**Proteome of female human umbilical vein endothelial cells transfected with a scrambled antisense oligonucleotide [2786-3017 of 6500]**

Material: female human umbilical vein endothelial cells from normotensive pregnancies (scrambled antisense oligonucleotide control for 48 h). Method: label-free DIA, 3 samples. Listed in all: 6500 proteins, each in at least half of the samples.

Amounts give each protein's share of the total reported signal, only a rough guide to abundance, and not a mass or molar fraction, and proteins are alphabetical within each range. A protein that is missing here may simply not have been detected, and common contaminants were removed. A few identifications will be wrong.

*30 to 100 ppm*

| gene name | accession | protein name |
| --- | --- | --- |
| ABI1 | Q8IZP0 | Abl interactor 1 |
| ACSS2 | Q9NR19 | Acetyl-coenzyme A synthetase, cytoplasmic |
| ADAM10 | O14672 | Disintegrin and metalloproteinase domain-containing protein 10 |
| ADD3 | Q9UEY8 | Gamma-adducin |
| AFG3L2 | Q9Y4W6 | Mitochondrial inner membrane m-AAA protease component AFG3L2 |
| AFTPH | Q6ULP2 | Aftiphilin |
| ANAPC1 | Q9H1A4 | Anaphase-promoting complex subunit 1 |
| ANKRD50 | Q9ULJ7 | Ankyrin repeat domain-containing protein 50 |
| APLP2 | Q06481 | Amyloid beta precursor like protein 2 |
| ARFGEF1 | Q9Y6D6 | Brefeldin A-inhibited guanine nucleotide-exchange protein 1 |
| ARIH1 | Q9Y4X5 | E3 ubiquitin-protein ligase ARIH1 |
| ASCC1 | Q8N9N2 | Activating signal cointegrator 1 complex subunit 1 |
| ATAT1 | Q5SQI0 | Alpha-tubulin N-acetyltransferase 1 |
| ATG4A | Q8WYN0 | Cysteine protease ATG4A |
| ATP13A1 | Q9HD20 | Endoplasmic reticulum transmembrane helix translocase |
| AVEN | Q9NQS1 | Cell death regulator Aven |
| BCAS2 | O75934 | Pre-mRNA-splicing factor SPF27 |
| BOLA3 | Q53S33 | BolA-like protein 3 |
| CARD6 | Q9BX69 | Caspase recruitment domain-containing protein 6 |
| CARS2 | Q9HA77 | Probable cysteine--tRNA ligase, mitochondrial |
| CBR3 | O75828 | Carbonyl reductase [NADPH] 3 |
| CDK11B | P21127 | Cyclin-dependent kinase 11B |
| CDK5RAP3 | Q96JB5 | CDK5 regulatory subunit-associated protein 3 |
| CENPV | Q7Z7K6 | Centromere protein V |
| CERS2 | Q96G23 | Ceramide synthase 2 |
| CERT1 | Q9Y5P4 | Ceramide transfer protein |
| CHMP5 | Q9NZZ3 | Charged multivesicular body protein 5 |
| CLPX | O76031 | ATP-dependent clpX-like chaperone, mitochondrial |
| CNOT10 | Q9H9A5 | CCR4-NOT transcription complex subunit 10 |
| CNOT6L | Q96LI5 | CCR4-NOT transcription complex subunit 6-like |
| CNPY3 | Q9BT09 | Protein canopy homolog 3 |
| COG6 | Q9Y2V7 | Conserved oligomeric Golgi complex subunit 6 |
| CPSF3 | Q9UKF6 | Cleavage and polyadenylation specificity factor subunit 3 |
| CRELD2 | Q6UXH1 | Protein disulfide isomerase CRELD2 |
| CRYL1 | Q9Y2S2 | Lambda-crystallin homolog |
| CSNK1E | P49674 | Casein kinase I isoform epsilon |
| CSTF2 | P33240 | Cleavage stimulation factor subunit 2 |
| CTBP2 | P56545 | C-terminal-binding protein 2 |
| CUL5 | Q93034 | Cullin-5 |
| CWC15 | Q9P013 | Spliceosome-associated protein CWC15 homolog |
| CYP51A1 | Q16850 | Lanosterol 14-alpha demethylase |
| DCP1A | Q9NPI6 | mRNA-decapping enzyme 1A |
| DDX23 | Q9BUQ8 | Probable ATP-dependent RNA helicase DDX23 |
| DDX54 | Q8TDD1 | ATP-dependent RNA helicase DDX54 |
| DECR2 | Q9NUI1 | Peroxisomal 2,4-dienoyl-CoA reductase [(3E)-enoyl-CoA-producing] |
| DENND10 | Q8TCE6 | DENN domain-containing protein 10 |
| DGKA | P23743 | Diacylglycerol kinase alpha |
| DHX36 | Q9H2U1 | ATP-dependent DNA/RNA helicase DHX36 |
| DHX37 | Q8IY37 | Probable ATP-dependent RNA helicase DHX37 |
| DHX38 | Q92620 | Pre-mRNA-splicing factor ATP-dependent RNA helicase PRP16 |
| DHX57 | Q6P158 | Putative ATP-dependent RNA helicase DHX57 |
| DIABLO | Q9NR28 | Diablo IAP-binding mitochondrial protein |
| DNAJC11 | Q9NVH1 | DnaJ homolog subfamily C member 11 |
| DNTTIP2 | Q5QJE6 | Deoxynucleotidyltransferase terminal-interacting protein 2 |
| DOCK7 | Q96N67 | Dedicator of cytokinesis protein 7 |
| DR1 | Q01658 | Protein Dr1 |
| DST | Q03001 | Dystonin |
| DUS2 | Q9NX74 | tRNA-dihydrouridine(20) synthase [NAD(P)+]-like |
| ELMO1 | Q92556 | Engulfment and cell motility protein 1 |
| EML1 | O00423 | Echinoderm microtubule-associated protein-like 1 |
| EPS15 | P42566 | Epidermal growth factor receptor substrate 15 |
| ERCC2 | P18074 | General transcription and DNA repair factor IIH helicase subunit XPD |
| ETHE1 | O95571 | Persulfide dioxygenase ETHE1, mitochondrial |
| EXOSC10 | Q01780 | Exosome complex component 10 |
| EXOSC6 | Q5RKV6 | Exosome complex component MTR3 |
| FABP4 | P15090 | Fatty acid-binding protein, adipocyte |
| FAM114A2 | Q9NRY5 | Protein FAM114A2 |
| FBLN1 | P23142 | Fibulin-1 |
| FHOD1 | Q9Y613 | FH1/FH2 domain-containing protein 1 |
| FOXO1 | Q12778 | Forkhead box protein O1 |
| FSTL1 | Q12841 | Follistatin-related protein 1 |
| FXR2 | P51116 | RNA-binding protein FXR2 |
| GABARAPL2 | P60520 | Gamma-aminobutyric acid receptor-associated protein-like 2 |
| GABPA | Q06546 | GA-binding protein alpha chain |
| GCLC | P48506 | Glutamate--cysteine ligase catalytic subunit |
| GGA1 | Q9UJY5 | ADP-ribosylation factor-binding protein GGA1 |
| GIGYF2 | Q6Y7W6 | GRB10-interacting GYF protein 2 |
| GLCE | O94923 | D-glucuronyl C5-epimerase |
| GNPAT | O15228 | Dihydroxyacetone phosphate acyltransferase |
| GOLGA2 | Q08379 | Golgin subfamily A member 2 |
| GOLGA4 | Q13439 | Golgin subfamily A member 4 |
| GPAA1 | O43292 | GPI-anchor transamidase component GPAA1 |
| GPHN | Q9NQX3 | Gephyrin |
| GTF2E1 | P29083 | General transcription factor IIE subunit 1 |
| GYG1 | P46976 | Glycogenin-1 |
| HAUS2 | Q9NVX0 | HAUS augmin-like complex subunit 2 |
| HGH1 | Q9BTY7 | Protein HGH1 homolog |
| HLA-E | P13747 | HLA class I histocompatibility antigen, alpha chain E |
| HNRNPLL | Q8WVV9 | Heterogeneous nuclear ribonucleoprotein L-like |
| IL4I1 | Q96RQ9 | L-amino-acid oxidase |
| IMP3 | Q9NV31 | U3 small nucleolar ribonucleoprotein protein IMP3 |
| INPP5F | Q9Y2H2 | Phosphatidylinositide phosphatase SAC2 |
| INTS3 | Q68E01 | Integrator complex subunit 3 |
| JAG1 | P78504 | Protein jagged-1 |
| LARS2 | Q15031 | Leucine--tRNA ligase, mitochondrial |
| LDAH | Q9H6V9 | Lipid droplet-associated hydrolase |
| LRPAP1 | P30533 | Alpha-2-macroglobulin receptor-associated protein |
| LRRC8C | Q8TDW0 | Volume-regulated anion channel subunit LRRC8C |
| LZIC | Q8WZA0 | Protein LZIC |
| M6PR | P20645 | Cation-dependent mannose-6-phosphate receptor |
| MAVS | Q7Z434 | Mitochondrial antiviral-signaling protein |
| MED10 | Q9BTT4 | Mediator of RNA polymerase II transcription subunit 10 |
| MET | P08581 | Hepatocyte growth factor receptor |
| MFN2 | O95140 | Mitofusin-2 |
| MGP | P08493 | Matrix Gla protein |
| MLH1 | P40692 | DNA mismatch repair protein Mlh1 |
| MLST8 | Q9BVC4 | Target of rapamycin complex subunit LST8 |
| MON2 | Q7Z3U7 | Protein MON2 homolog |
| MRE11 | P49959 | Double-strand break repair protein MRE11 |
| MRPL21 | Q7Z2W9 | Large ribosomal subunit protein bL21m |
| MRPL43 | Q8N983 | Large ribosomal subunit protein mL43 |
| MRPL45 | Q9BRJ2 | Large ribosomal subunit protein mL45 |
| MRPS11 | P82912 | Small ribosomal subunit protein uS11m |
| MRPS18B | Q9Y676 | Small ribosomal subunit protein mS40 |
| MRPS34 | P82930 | Small ribosomal subunit protein mS34 |
| MSI2 | Q96DH6 | RNA-binding protein Musashi homolog 2 |
| MTR | Q99707 | Methionine synthase |
| MTX1 | Q13505 | Metaxin-1 |
| MTX2 | O75431 | Metaxin-2 |
| NCAPH | Q15003 | Condensin complex subunit 2 |
| NCBP1 | Q09161 | Nuclear cap-binding protein subunit 1 |
| NCBP3 | Q53F19 | Nuclear cap-binding protein subunit 3 |
| NEDD4 | P46934 | E3 ubiquitin-protein ligase NEDD4 |
| NFIC | P08651 | Nuclear factor 1 C-type |
| NHERF2 | Q15599 | Na(+)/H(+) exchange regulatory cofactor NHE-RF2 |
| NISCH | Q9Y2I1 | Nischarin |
| NOL9 | Q5SY16 | Polynucleotide 5'-hydroxyl-kinase NOL9 |
| NOLC1 | Q14978 | Nucleolar and coiled-body phosphoprotein 1 |
| NRGN | Q92686 | Neurogranin |
| NT5DC2 | Q9H857 | 5'-nucleotidase domain-containing protein 2 |
| NTMT1 | Q9BV86 | N-terminal Xaa-Pro-Lys N-methyltransferase 1 |
| NUBP1 | P53384 | Cytosolic Fe-S cluster assembly factor NUBP1 |
| NUDT9 | Q9BW91 | ADP-ribose pyrophosphatase, mitochondrial |
| OAS1 | P00973 | 2'-5'-oligoadenylate synthase 1 |
| OGT | O15294 | UDP-N-acetylglucosamine--peptide N-acetylglucosaminyltransferase 110 kDa subunit |
| OPA1 | O60313 | Dynamin-like GTPase OPA1, mitochondrial |
| OSBPL8 | Q9BZF1 | Oxysterol-binding protein-related protein 8 |
| PACSIN2 | Q9UNF0 | Protein kinase C and casein kinase substrate in neurons protein 2 |
| PAIP1 | Q9H074 | Polyadenylate-binding protein-interacting protein 1 |
| PAM | P19021 | Peptidyl-glycine alpha-amidating monooxygenase |
| PCBD1 | P61457 | Pterin-4-alpha-carbinolamine dehydratase |
| PES1 | O00541 | Pescadillo homolog |
| PHKB | Q93100 | Phosphorylase b kinase regulatory subunit beta |
| PIGT | Q969N2 | GPI-anchor transamidase component PIGT |
| PLA2G4A | P47712 | Cytosolic phospholipase A2 |
| PLEKHA8 | Q96JA3 | Pleckstrin homology domain-containing family A member 8 |
| PMVK | Q15126 | Phosphomevalonate kinase |
| PNPLA6 | Q8IY17 | Patatin-like phospholipase domain-containing protein 6 |
| PNPO | Q9NVS9 | Pyridoxine-5'-phosphate oxidase |
| POLR1A | O95602 | DNA-directed RNA polymerase I subunit RPA1 |
| PPP2R2D | Q66LE6 | Serine/threonine-protein phosphatase 2A 55 kDa regulatory subunit B delta isoform |
| PPP2R5C | Q13362 | Serine/threonine-protein phosphatase 2A 56 kDa regulatory subunit gamma isoform |
| PPP4R2 | Q9NY27 | Serine/threonine-protein phosphatase 4 regulatory subunit 2 |
| PRKAB1 | Q9Y478 | 5'-AMP-activated protein kinase subunit beta-1 |
| PRKD2 | Q9BZL6 | Serine/threonine-protein kinase D2 |
| PRORP | O15091 | Mitochondrial ribonuclease P catalytic subunit |
| PRP4K | Q13523 | Serine/threonine-protein kinase PRP4 homolog |
| PTPN14 | Q15678 | Tyrosine-protein phosphatase non-receptor type 14 |
| PTRHD1 | Q6GMV3 | Putative peptidyl-tRNA hydrolase PTRHD1 |
| PUM1 | Q14671 | Pumilio homolog 1 |
| QRICH1 | Q2TAL8 | Transcriptional regulator QRICH1 |
| RAB5A | P20339 | Ras-related protein Rab-5A |
| RAD23A | P54725 | UV excision repair protein RAD23 homolog A |
| RBBP9 | O75884 | Serine hydrolase RBBP9 |
| RBM27 | Q9P2N5 | RNA-binding protein 27 |
| RBM42 | Q9BTD8 | RNA-binding protein 42 |
| RBMS1 | P29558 | RNA-binding motif, single-stranded-interacting protein 1 |
| RCC1L | Q96I51 | RCC1-like G exchanging factor-like protein |
| RFK | Q969G6 | Riboflavin kinase |
| RHOJ | Q9H4E5 | Rho-related GTP-binding protein RhoJ |
| RRAGC | Q9HB90 | Ras-related GTP-binding protein C |
| RSBN1 | Q5VWQ0 | Lysine-specific demethylase 9 |
| SARS2 | Q9NP81 | Serine--tRNA ligase, mitochondrial |
| SASH1 | O94885 | SAM and SH3 domain-containing protein 1 |
| SCAF8 | Q9UPN6 | SR-related and CTD-associated factor 8 |
| SCAMP2 | O15127 | Secretory carrier-associated membrane protein 2 |
| SCARB1 | Q8WTV0 | Scavenger receptor class B member 1 |
| SDF2L1 | Q9HCN8 | Stromal cell-derived factor 2-like protein 1 |
| SDF4 | Q9BRK5 | 45 kDa calcium-binding protein |
| SELENON | Q9NZV5 | Selenoprotein N |
| SERPINF1 | P36955 | Pigment epithelium-derived factor |
| SFSWAP | Q12872 | Splicing factor, suppressor of white-apricot homolog |
| SFT2D3 | Q587I9 | Vesicle transport protein SFT2C |
| SH3BP4 | Q9P0V3 | SH3 domain-binding protein 4 |
| SHANK3 | Q9BYB0 | SH3 and multiple ankyrin repeat domains protein 3 |
| SLAIN2 | Q9P270 | SLAIN motif-containing protein 2 |
| SLC25A1 | P53007 | Tricarboxylate transport protein, mitochondrial |
| SLC30A6 | Q6NXT4 | Zinc transporter 6 |
| SLC35B2 | Q8TB61 | Adenosine 3'-phospho 5'-phosphosulfate transporter 1 |
| SMCR8 | Q8TEV9 | Guanine nucleotide exchange protein SMCR8 |
| SMG9 | Q9H0W8 | Nonsense-mediated mRNA decay factor SMG9 |
| SMYD3 | Q9H7B4 | Histone-lysine N-methyltransferase SMYD3 |
| SNAP29 | O95721 | Synaptosomal-associated protein 29 |
| SPART | Q8N0X7 | Spartin |
| SRPK2 | P78362 | SRSF protein kinase 2 |
| STUB1 | Q9UNE7 | E3 ubiquitin-protein ligase CHIP |
| STXBP1 | P61764 | Syntaxin-binding protein 1 |
| SYNJ2BP | P57105 | Synaptojanin-2-binding protein |
| TBC1D15 | Q8TC07 | TBC1 domain family member 15 |
| TBL1XR1 | Q9BZK7 | F-box-like/WD repeat-containing protein TBL1XR1 |
| TDP1 | Q9NUW8 | Tyrosyl-DNA phosphodiesterase 1 |
| TERF2IP | Q9NYB0 | Telomeric repeat-binding factor 2-interacting protein 1 |
| TIMM50 | Q3ZCQ8 | Mitochondrial import inner membrane translocase subunit TIM50 |
| TMEM214 | Q6NUQ4 | Transmembrane protein 214 |
| TNPO3 | Q9Y5L0 | Transportin-3 |
| TPMT | P51580 | Thiopurine S-methyltransferase |
| TRAPPC4 | Q9Y296 | Trafficking protein particle complex subunit 4 |
| TRAPPC5 | Q8IUR0 | Trafficking protein particle complex subunit 5 |
| TRNT1 | Q96Q11 | CCA tRNA nucleotidyltransferase 1, mitochondrial |
| TTC27 | Q6P3X3 | Tetratricopeptide repeat protein 27 |
| TTC9C | Q8N5M4 | Tetratricopeptide repeat protein 9C |
| UAP1L1 | Q3KQV9 | UDP-N-acetylhexosamine pyrophosphorylase-like protein 1 |
| UBE2G2 | P60604 | Ubiquitin-conjugating enzyme E2 G2 |
| UBE4A | Q14139 | Ubiquitin conjugation factor E4 A |
| UBXN7 | O94888 | UBX domain-containing protein 7 |
| UCK2 | Q9BZX2 | Uridine-cytidine kinase 2 |
| UPF2 | Q9HAU5 | Regulator of nonsense transcripts 2 |
| UQCRH | P07919 | Cytochrome b-c1 complex subunit 6, mitochondrial |
| USE1 | Q9NZ43 | Vesicle transport protein USE1 |
| VMA12 | Q8N511 | Vacuolar ATPase assembly protein VMA12 |
| VPS26B | Q4G0F5 | Vacuolar protein sorting-associated protein 26B |
| WAC | Q9BTA9 | WW domain-containing adapter protein with coiled-coil |
| WARS2 | Q9UGM6 | Tryptophan--tRNA ligase, mitochondrial |
| WASF2 | Q9Y6W5 | Actin-binding protein WASF2 |
| WDHD1 | O75717 | WD repeat and HMG-box DNA-binding protein 1 |
| WDR3 | Q9UNX4 | WD repeat-containing protein 3 |
| WDR6 | Q9NNW5 | tRNA (34-2'-O)-methyltransferase regulator WDR6 |
| WDR74 | Q6RFH5 | WD repeat-containing protein 74 |
| WIPI2 | Q9Y4P8 | WD repeat domain phosphoinositide-interacting protein 2 |
| ZC3HC1 | Q86WB0 | Zinc finger C3HC-type protein 1 |
| ZNFX1 | Q9P2E3 | NFX1-type zinc finger-containing protein 1 |
| ZZEF1 | O43149 | Zinc finger ZZ-type and EF-hand domain-containing protein 1 |